SFRS4 – Splicing factor, arginine/serine-rich 4, isoform CRA_b in Homo sapiens [A8K644]

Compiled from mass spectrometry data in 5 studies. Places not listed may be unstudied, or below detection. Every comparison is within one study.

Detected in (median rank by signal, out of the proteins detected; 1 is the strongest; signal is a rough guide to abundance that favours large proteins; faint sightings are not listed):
  gingival fibroblasts (Homo sapiens with Human alphaherpesvirus 1): no. 600 of 5200 (1 study)
  T2 cells: no. 780 of 4700 (1 study)
  coronary artery smooth muscle cells: no. 2300 of 3600 (2 studies, 2300 to 2400)
  craniopharyngioma: no. 2900 of 5300 (1 study)